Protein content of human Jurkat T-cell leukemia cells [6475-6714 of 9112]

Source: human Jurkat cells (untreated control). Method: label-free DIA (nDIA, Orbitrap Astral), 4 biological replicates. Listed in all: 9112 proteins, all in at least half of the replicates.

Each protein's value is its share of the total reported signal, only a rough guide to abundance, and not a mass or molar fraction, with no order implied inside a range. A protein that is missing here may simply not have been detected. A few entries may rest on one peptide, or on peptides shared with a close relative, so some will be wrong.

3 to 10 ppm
Symbol,Name
ABAT,"4-aminobutyrate aminotransferase, mitochondrial"
ABHD6,Monoacylglycerol lipase ABHD6
ABTB3,Ankyrin repeat- and BTB/POZ domain-containing protein 3
ACY3,N-acyl-aromatic-L-amino acid amidohydrolase (carboxylate-forming)
ADD2,Beta-adducin
AFF1,AF4/FMR2 family member 1
ALKBH7,"Alpha-ketoglutarate-dependent dioxygenase alkB homolog 7, mitochondrial"
ALKBH8,tRNA (carboxymethyluridine(34)-5-O)-methyltransferase ALKBH8
AMMECR1L,AMMECR1-like protein
APOBEC3D,DNA dC->dU-editing enzyme APOBEC-3D
APOBEC3F,DNA dC->dU-editing enzyme APOBEC-3F
ARHGAP12,Rho GTPase-activating protein 12
ARHGAP27,Rho GTPase-activating protein 27
ARHGEF26,Rho guanine nucleotide exchange factor 26
ARPP21,cAMP-regulated phosphoprotein 21
BCL2L12,Bcl-2-like protein 12
BCL7A,B-cell CLL/lymphoma 7 protein family member A
BCL9,B-cell CLL/lymphoma 9 protein
BCOR,BCL-6 corepressor
BICRA,BRD4-interacting chromatin-remodeling complex-associated protein
BIRC2,Baculoviral IAP repeat-containing protein 2
BLTP3B,Bridge-like lipid transfer protein family member 3B
BNIP2,BCL2/adenovirus E1B 19 kDa protein-interacting protein 2
BRWD3,Bromodomain and WD repeat-containing protein 3
C2CD2L,Phospholipid transfer protein C2CD2L
C6orf47,Uncharacterized protein C6orf47
C9orf40,Uncharacterized protein C9orf40
C9orf72,Guanine nucleotide exchange factor C9orf72
CAMKV,CaM kinase-like vesicle-associated protein
CCDC127,Coiled-coil domain-containing protein 127
CCNF,Cyclin-F
CDCA7,Cell division cycle-associated protein 7
CDIN1,CDAN1-interacting nuclease 1
CDK11A,Cyclin-dependent kinase 11A
CDKN1B,Cyclin-dependent kinase inhibitor 1B
CDT1,DNA replication factor Cdt1
CENPO,Centromere protein O
CENPP,Centromere protein P
CEP152,Centrosomal protein of 152 kDa
CEP76,Centrosomal protein of 76 kDa
CHKA,Choline kinase alpha
CHML,Rab proteins geranylgeranyltransferase component A 2
CHST10,Carbohydrate sulfotransferase 10
CIC,Protein capicua homolog
CLEC16A,Protein CLEC16A
CLK2,Dual specificity protein kinase CLK2
CLN8,Protein CLN8
CNPY4,Protein canopy homolog 4
COQ10B,"Coenzyme Q-binding protein COQ10 homolog B, mitochondrial"
CPLX1,Complexin-1
CRCP,DNA-directed RNA polymerase III subunit RPC9
DDX60L,Probable ATP-dependent RNA helicase DDX60-like
DENND11,DENN domain-containing protein 11
DENND1C,DENN domain-containing protein 1C
DENND3,DENN domain-containing protein 3
DENND6A,Protein DENND6A
DHDDS,Dehydrodolichyl diphosphate synthase complex subunit DHDDS
DHRS2,"Dehydrogenase/reductase SDR family member 2, mitochondrial"
DNAJB4,DnaJ homolog subfamily B member 4
DNAJC15,DnaJ homolog subfamily C member 15
DNLZ,DNL-type zinc finger protein
DPY19L1,Protein C-mannosyl-transferase DPY19L1
EFNB1,Ephrin-B1
EIF5A2,Eukaryotic translation initiation factor 5A-2
ENTPD6,Ectonucleoside triphosphate diphosphohydrolase 6
EPC1,Enhancer of polycomb homolog 1
EPC2,Enhancer of polycomb homolog 2
FAM124A,Protein FAM124A
FAM76B,Protein FAM76B
FANCB,Fanconi anemia group B protein
FBH1,F-box DNA helicase 1
FBXL20,F-box/LRR-repeat protein 20
FBXL8,F-box/LRR-repeat protein 8
FBXO33,F-box only protein 33
FERMT2,Fermitin family homolog 2
FHDC1,FH2 domain-containing protein 1
FYN,Tyrosine-protein kinase Fyn
GALNT6,Polypeptide N-acetylgalactosaminyltransferase 6
GLB1L2,Beta-galactosidase-1-like protein 2
GNA12,Guanine nucleotide-binding protein subunit alpha-12
GNG10,Guanine nucleotide-binding protein G(I)/G(S)/G(O) subunit gamma-10
GNG11,Guanine nucleotide-binding protein G(I)/G(S)/G(O) subunit gamma-11
GPATCH3,G patch domain-containing protein 3
GSTM4,Glutathione S-transferase Mu 4
HAUS7,HAUS augmin-like complex subunit 7
HIC2,Hypermethylated in cancer 2 protein
HYCC1,Hyccin
HYCC2,Hyccin 2
ICE1,Little elongation complex subunit 1
IFRD1,Interferon-related developmental regulator 1
IGFBP2,Insulin-like growth factor-binding protein 2
ING1,Inhibitor of growth protein 1
ING5,Inhibitor of growth protein 5
INPP5K,Inositol polyphosphate 5-phosphatase K
JARID2,Protein Jumonji
JMY,Junction-mediating and -regulatory protein
JUNB,Transcription factor JunB
KAT14,Cysteine-rich protein 2-binding protein
KAT5,Histone acetyltransferase KAT5
KBTBD2,Kelch repeat and BTB domain-containing protein 2
KDM5B,Lysine-specific demethylase 5B
KDM5C,Lysine-specific demethylase 5C
KIAA0930,Uncharacterized protein KIAA0930
KLF12,Krueppel-like factor 12
KLF16,Krueppel-like factor 16
KPTN,KICSTOR complex protein kaptin
KRT13,"Keratin, type I cytoskeletal 13"
KRT9,"Keratin, type I cytoskeletal 9"
KSR1,Kinase suppressor of Ras 1
LAIR1,Leukocyte-associated immunoglobulin-like receptor 1
LDLRAP1,Low density lipoprotein receptor adapter protein 1
LIMK1,LIM domain kinase 1
LINC03040,Uncharacterized protein LINC03040
LRP8,Low-density lipoprotein receptor-related protein 8
LZTR1,Leucine-zipper-like transcriptional regulator 1
MAN2A2,Alpha-mannosidase 2x
MANEA,"Glycoprotein endo-alpha-1,2-mannosidase"
MAP3K5,Mitogen-activated protein kinase kinase kinase 5
MAPDA,N6-Methyl-AMP deaminase
MAPKAPK5,MAP kinase-activated protein kinase 5
MED13,Mediator of RNA polymerase II transcription subunit 13
MELK,Maternal embryonic leucine zipper kinase
METAP1D,"Methionine aminopeptidase 1D, mitochondrial"
METTL21A,Protein N-lysine methyltransferase METTL21A
MFHAS1,Malignant fibrous histiocytoma-amplified sequence 1
MGAT4A,"Alpha-1,3-mannosyl-glycoprotein 4-beta-N-acetylglucosaminyltransferase A"
MTSS2,Protein MTSS 2
MYH11,Myosin-11
MYO1D,Unconventional myosin-Id
NCKAP1L,Nck-associated protein 1-like
NCOA3,Nuclear receptor coactivator 3
NDUFV3,"NADH dehydrogenase [ubiquinone] flavoprotein 3, mitochondrial"
NEU3,Sialidase-3
NME6,Nucleoside diphosphate kinase 6
NOVA1,RNA-binding protein Nova-1
NUBPL,Iron-sulfur cluster transfer protein NUBPL
OXLD1,Oxidoreductase-like domain-containing protein 1
PATZ1,"POZ-, AT hook-, and zinc finger-containing protein 1"
PEX13,Peroxisomal membrane protein PEX13
PIGG,"GPI ethanolamine phosphate transferase 2, catalytic subunit"
PJA2,E3 ubiquitin-protein ligase Praja-2
PLEKHA7,Pleckstrin homology domain-containing family A member 7
PLSCR1,Phospholipid scramblase 1
PNPLA7,Patatin-like phospholipase domain-containing protein 7
POLR3K,DNA-directed RNA polymerase III subunit RPC10
POM121,Nuclear envelope pore membrane protein POM 121
POMGNT1,"Protein O-linked-mannose beta-1,2-N-acetylglucosaminyltransferase 1"
PORCN,Protein-serine O-palmitoleoyltransferase porcupine
PPT2,Lysosomal thioesterase PPT2
PRAG1,Inactive tyrosine-protein kinase PRAG1
PSEN1,Presenilin-1
PTTG1,Securin
QSER1,Glutamine and serine-rich protein 1
RAB2B,Ras-related protein Rab-2B
RAD51B,DNA repair protein RAD51 homolog 2
RAD9A,Cell cycle checkpoint control protein RAD9A
RB1CC1,RB1-inducible coiled-coil protein 1
RBFA,"Putative ribosome-binding factor A, mitochondrial"
RBM18,Probable RNA-binding protein 18
RCAN1,Calcipressin-1
REEP6,Receptor expression-enhancing protein 6
RNF141,RING finger protein 141
RNF6,E3 ubiquitin-protein ligase RNF6
RPAIN,RPA-interacting protein
RPS26P11,Putative ribosomal protein eS26-like
RPS6KA5,Ribosomal protein S6 kinase alpha-5
RYBP,RING1 and YY1-binding protein
SCAPER,S phase cyclin A-associated protein in the endoplasmic reticulum
SDHAF3,"Succinate dehydrogenase assembly factor 3, mitochondrial"
SEC14L1,SEC14-like protein 1
SERGEF,Secretion-regulating guanine nucleotide exchange factor
SERINC1,Serine incorporator 1
SESN2,Sestrin-2
SLC29A2,Equilibrative nucleoside transporter 2
SLC7A6OS,Probable RNA polymerase II nuclear localization protein SLC7A6OS
SLC9A1,Sodium/hydrogen exchanger 1
SMURF1,E3 ubiquitin-protein ligase SMURF1
SNTB1,Beta-1-syntrophin
SNX11,Sorting nexin-11
SPECC1,Cytospin-B
ST7,Suppressor of tumorigenicity 7 protein
ST8SIA4,"CMP-N-acetylneuraminate-poly-alpha-2,8-sialyltransferase"
STARD3,StAR-related lipid transfer protein 3
STK35,Serine/threonine-protein kinase 35
STRADA,STE20-related kinase adapter protein alpha
STX3,Syntaxin-3
SUPT20H,Transcription factor SPT20 homolog
SUV39H2,Histone-lysine N-methyltransferase SUV39H2
SYNGR1,Synaptogyrin-1
TAF1,Transcription initiation factor TFIID subunit 1
TAL1,T-cell acute lymphocytic leukemia protein 1
TANK,TRAF family member-associated NF-kappa-B activator
TASP1,Threonine aspartase 1
TBC1D25,TBC1 domain family member 25
TDRD7,Tudor domain-containing protein 7
TERF1,Telomeric repeat-binding factor 1
TFDP3,Transcription factor Dp family member 3
THAP4,Peroxynitrite isomerase THAP4
TINF2,TERF1-interacting nuclear factor 2
TK2,"Thymidine kinase 2, mitochondrial"
TMEM101,Transmembrane protein 101
TMEM102,Transmembrane protein 102
TMEM120A,Transmembrane protein 120A
TMEM128,Transmembrane protein 128
TMEM131L,Transmembrane protein 131-like
TMEM63B,Mechanosensitive cation channel TMEM63B
TNRC6A,Trinucleotide repeat-containing gene 6A protein
TOMM40L,Mitochondrial import receptor subunit TOM40B
TRAPPC2/TRAPPC2B,Trafficking protein particle complex subunit 2
TRDMT1,tRNA (cytosine(38)-C(5))-methyltransferase
TRIM38,E3 ubiquitin-protein ligase TRIM38
TRIM41,E3 ubiquitin-protein ligase TRIM41
TRIM46,Tripartite motif-containing protein 46
TRMT13,tRNA:m(4)X modification enzyme TRM13 homolog
TTC22,Tetratricopeptide repeat protein 22
TUBAL3,Tubulin alpha chain-like 3
TULP3,Tubby-related protein 3
TWSG1,Twisted gastrulation protein homolog 1
UBOX5,RING finger protein 37
UBTD2,Ubiquitin domain-containing protein 2
ULBP3,UL16-binding protein 3
ULK1,Serine/threonine-protein kinase ULK1
UNC119,Protein unc-119 homolog A
UNC13B,Protein unc-13 homolog B
USP33,Ubiquitin carboxyl-terminal hydrolase 33
USP40,Ubiquitin carboxyl-terminal hydrolase 40
WDR19,WD repeat-containing protein 19
WDR83,WD repeat domain-containing protein 83
WNT3/WNT3A,Proto-oncogene Wnt-3
WRAP73,WD repeat-containing protein WRAP73
WWOX,WW domain-containing oxidoreductase
ZBTB12,Zinc finger and BTB domain-containing protein 12
ZBTB2,Zinc finger and BTB domain-containing protein 2
ZBTB33,Transcriptional regulator Kaiso
ZDHHC17,Palmitoyltransferase ZDHHC17
ZNF143,Zinc finger protein 143
ZNF267,Zinc finger protein 267
ZNF444,Zinc finger protein 444
ZNF579,Zinc finger protein 579
ZNF740,Zinc finger protein 740